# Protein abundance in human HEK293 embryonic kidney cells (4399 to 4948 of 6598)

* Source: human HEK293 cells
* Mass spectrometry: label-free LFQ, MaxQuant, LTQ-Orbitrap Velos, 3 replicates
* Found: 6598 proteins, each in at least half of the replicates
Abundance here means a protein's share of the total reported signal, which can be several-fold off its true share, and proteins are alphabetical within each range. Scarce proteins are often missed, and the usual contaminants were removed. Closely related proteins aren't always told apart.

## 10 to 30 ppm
* AAK1
* AAMDC
* AARSD1
* ABHD11
* ABHD12
* ABHD16A
* ABR
* ACAD10
* ACBD5
* ACTR5
* ADAM17
* ADAM9
* ADGRE5
* ADGRL2
* AGPAT1
* AGPAT3
* AGTPBP1
* AIDA
* AIF1L
* AKT1S1
* AL049757.1-003
* ALDOC
* AMBRA1
* AMOTL1
* AMZ2
* ANKRD52
* ANKZF1
* ANLN
* APC
* APLP2
* APOBEC3B
* ARHGAP18
* ARHGAP22
* ARID4A
* ARL6IP4
* ARPP19
* ARRB1
* ARSA
* ASAP1
* ASB6
* ATAD2B
* ATP13A3
* ATP5F1D
* ATP5F1E/ATP5F1EP2
* ATP6V1G1
* ATRIP
* ATXN3
* AUH
* AUP1
* AVEN
* B4DKS0 (cDNA FLJ53381, highly similar to Monocarboxylate transporter 1)
* B4DL54 (cDNA FLJ59570, highly similar to Protein farnesyltransferase subunit beta (EC 2.5.1.58))
* B4DNA3 (Adenylyl cyclase-associated protein)
* B4GAT1
* BASP1
* BCL10
* BCR
* BEND3
* BLTP3B
* BMI1
* BOLA1
* BORCS6
* BPGM
* BPNT2
* BRD8
* BRIP1
* BRWD3
* BSDC1
* BUD13
* C1GALT1
* C8orf33
* C9J0X9
* CABIN1
* CACUL1
* CAMKMT
* CAMSAP2
* CASP8
* CCDC102A
* CCDC134
* CCDC186
* CCDC86
* CCNL1
* CD46
* CD55
* CDC34
* CDC7
* CDCA8
* CDKN2AIP
* CDKN2C
* CDR2
* CENPE
* CENPK
* CEP131
* CEP43
* CETN3
* CHD6
* CHKA
* CHMP3
* CHN1
* CIAO2A
* CLEC16A
* CLK1
* CLU
* CNNM4
* CNOT11
* COG1
* COG4
* COG8
* COMMD6
* COMMD7
* COQ5
* COX7C
* CPNE2
* CRAT
* CRBN
* CREG1
* CRIP2
* CRTC2
* CSRP2
* CTDSPL2
* CYTH1
* DAAM1
* DAP
* DCAKD
* DDX19B
* DENND4C
* DFFB
* DGCR8
* DGKZ
* DGUOK
* DHODH
* DHX33
* DHX35
* DNAJC19
* DOCK9
* DPAGT1
* DPH6
* DPP8
* DPYSL4
* DSC2
* DSCC1
* DUS1L
* EBF3
* ECE2
* ECSIT
* EFHD1
* EFR3A
* EHMT1
* EHMT2
* EIF1B
* EML3
* EPC1
* EPC2
* EPDR1
* EPHX2
* EPN1
* ERBB2
* ERCC1
* ERO1B
* EXOSC4
* F11R
* FAAH
* FAM107B
* FAM120B
* FAM177A1
* FAM20B
* FAM3C
* FARP1
* FARS2
* FAT1
* FBXL20
* FBXO21
* FBXO3
* FHIP1B
* FKBPL
* FNBP1
* FNDC3B
* FOXK2
* FOXP1
* FOXRED2
* FPGT
* FSAF1
* FSTL1
* GABARAPL2
* GALNS
* GALNT6
* GATB
* GCAT
* GEN1
* GFER
* GIGYF1
* GLB1L2
* GLE1
* GMEB1
* GMEB2
* GMNN
* GNB4
* GPAT4
* GRAMD1A
* GTF3C6
* GUF1
* GULP1
* HAUS1
* HELZ2
* HOXA5
* HSF1
* HSPA13
* HTRA2
* HUS1
* HYPK
* ICMT
* IFRD1
* IFT122
* IFT81
* IGF1R
* IKBKG
* IL1RAP
* INCENP
* INTS15
* ISCA2
* KBTBD6
* KCTD10
* KGD4
* KHNYN
* KIAA1671
* KIF14
* KIF1C
* KIF20A
* KIF20B
* KIF5C
* KIF7
* KLHL13
* KMT2C
* L3HYPDH
* LACTB
* LAMP1
* LARP1B
* LATS1
* LCLAT1
* LGALS3
* LMBRD1
* LONP2
* LONRF2
* LRP1
* LRRC1
* LRRC57
* LRRFIP2
* LYSMD2
* MAGEC1
* MAGI1
* MAIP1
* MALT1
* MAN1B1
* MANBA
* MAP2K6
* MAP4K3
* MAP7D2
* MAPK13
* MAPKAP1
* MAPKAPK5
* MARS2
* MAVS
* MBD1
* MBTD1
* MCU
* MED10
* MED12
* MED15
* MED16
* MED27
* MICU1
* MID1IP1
* MIEN1
* MIF4GD
* MLLT11
* MLST8
* MMS22L
* MND1
* MOCS3
* MPZL1
* MRM3
* MRPL14
* MRPL18
* MRPL2
* MRPL21
* MRPL30
* MRPL32
* MRPL43
* MRPL51
* MRPL57
* MRPS16
* MSTO1
* MT-ATP8
* MTARC2
* MTCL1
* MTCL2
* MTHFR
* MTMR14
* MTMR9
* MTO1
* MTRR
* MTX3
* MYBL2
* MYLK
* MYO5B
* MYO5C
* N4BP1
* NAT1
* NAT14
* NAV1
* NCR3LG1
* NCS1
* NDOR1
* NDUFA2
* NECTIN2
* NEDD4L
* NEK1
* NEMP1
* NEPRO
* NEXN
* NFRKB
* NFYC
* NHEJ1
* NIN
* NKAPD1
* NMNAT1
* NPEPL1
* NRM
* NSMCE1
* NSMCE2
* NUDT16
* NUSAP1
* OGFR
* OMA1
* ORF1
* OSBPL10
* OSBPL1A
* OSTC
* OVCA2
* P3H2
* P3H4
* PAAF1
* PALS1
* PARP4
* PARP9
* PARS2
* PCGF5
* PCGF6
* PDCD2
* PDK2
* PDZD8
* PEG10
* PEX1
* PEX11B
* PFKFB2
* PHACTR4
* PHKA2
* PI4KB
* PIGT
* PIGU
* PIK3CA
* PIP4P1
* PKNOX1
* PLCL2
* PLD1
* PLEKHA1
* PLP2
* PNKD
* PNKP
* PNMA2
* PNPLA8
* POLE4
* POLR1G
* POLR3G
* POU2F1
* PPP1R9B
* PPP6R2
* PRKAR2B
* PRKCZ
* PRKD3
* PRR14L
* PTPN3
* PUS3
* PUS7L
* QRSL1
* R3HCC1L
* RAB29
* RAB3D
* RAB5A
* RABGAP1L
* RABIF
* RAD17
* RAD18
* RAF1
* RANBP10
* RAPH1
* RASA2
* RB1CC1
* RBM20
* RBM4B
* RDH10
* RECQL4
* RECQL5
* RER1
* RETREG2
* REXO4
* RGPD3
* RIOX1
* RIPOR1
* RP9
* RPS19BP1
* RSBN1L
* RSL24D1
* RUSF1
* SAMD4B
* SEC14L2
* SECISBP2
* SFMBT1
* SFR1
* SGF29
* SGK3
* SH3GL3
* SH3PXD2B
* SHKBP1
* SIPA1
* SIRT3
* SKA2
* SKA3
* SLC12A7
* SLC12A9
* SLC1A3
* SLC1A4
* SLC25A20
* SLC25A32
* SLC38A9
* SLC9A6
* SMAP1
* SMARCA2
* SMARCAL1
* SMURF2
* SNF8
* SNIP1
* SNRNP27
* SNX17
* SNX18
* SP100
* SP3
* SPATS2
* SPG11
* SPTY2D1
* SRGAP2
* SRP19
* ST7
* STARD3
* STEEP1
* SUDS3
* SUFU
* SYNJ2BP
* TAB3
* TACC1
* TAF9
* TAOK2
* TAP2
* TARBP2
* TCEAL4
* TDP2
* TDRKH
* TECPR1
* TFAP2A
* THTPA
* TIMM17B
* TIMM9
* TLE1
* TM7SF2
* TMEM11
* TMEM168
* TMEM201
* TMEM209
* TMEM259
* TOLLIP
* TOP3A
* TRAF7
* TRAM1
* TRAPPC10
* TRAPPC6B
* TRIM21
* TRMT61B
* TRMU
* TRPS1
* TRUB2
* TSEN54
* TSR2
* TTC13
* TTC14
* TTC28
* TTC9C
* TUBE1
* TUBGCP5
* TUFT1
* TWSG1
* UBAC1
* UBE2A
* UBE2B
* UBE2V2
* UBN2
* UQCR10
* USP22
* USP3
* USP36
* USP40
* VASP
* VEZF1
* VPS13D
* VPS25
* VPS26C
* VPS37B
* VPS39
* WBP4
* WDR35
* WDR37
* WDR45
* WDR7
* WDR73
* WDR83
* WDR89
* WDR91
* WDTC1
* WEE1
* WLS
* WRN
* XPNPEP3
* XYLB
* YEATS2
* YIF1A
* YIPF5
* ZDHHC17
* ZMYM1
* ZNF131
* ZNF281
* ZNF346
* ZNF428
* ZNF451
* ZNF768
* ZNF800
* ZNF845
* ZSWIM8

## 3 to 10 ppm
* ESCO2
* GPATCH11
* HOOK2
* PPP1R21